ATP synthase subunit beta (ATP5B) in Gallus gallus

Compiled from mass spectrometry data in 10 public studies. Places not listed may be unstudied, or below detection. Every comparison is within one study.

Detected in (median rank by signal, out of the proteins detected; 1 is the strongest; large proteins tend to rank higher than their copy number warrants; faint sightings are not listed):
- liver | rank 11 of 5300 (1 study)
- chondrogenic micromass culture | rank 28 of 5900 (1 study)
- midbrain | rank 40 of 5800 (1 study)
- brain | rank 60 of 6300 (1 study)
- breast muscle | rank 40 of 840 (2 studies, 23 to 57)
- embryonic fibroblasts | rank 200 of 2300 (1 study)
- DT40 cells | rank 3800 of 6100 (1 study)

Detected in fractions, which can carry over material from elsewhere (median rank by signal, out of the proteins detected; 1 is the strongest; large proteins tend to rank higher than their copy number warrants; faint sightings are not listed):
- DT40 cells, chromatin | rank 760 of 4200 (1 study)

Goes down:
- chondrogenic micromass cultures from chicken embryonic limb bud chondroprogenitor cells; day 15 vs day 1 of chondrogenic culture: 4-fold (n=3)
- chondrogenic micromass cultures from chicken embryonic limb bud chondroprogenitor cells; day 6 vs day 1 of chondrogenic culture: 5.9-fold (n=3)

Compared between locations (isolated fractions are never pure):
- Gallus gallus embryo cells; migrasomes (trypsin) vs cell body: 2.8-fold higher (n=2)